## cpyA Carboxypeptidase Y homolog A in Neurospora crassa

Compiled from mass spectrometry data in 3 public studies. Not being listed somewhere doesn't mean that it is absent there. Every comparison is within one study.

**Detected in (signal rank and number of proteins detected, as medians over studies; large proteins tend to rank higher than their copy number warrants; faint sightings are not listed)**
mycelium | #340 of 3600 (1 study)
cultured cells | #740 of 3200 (2 studies, 720 to 770)
conidia | #1100 of 3600 (1 study)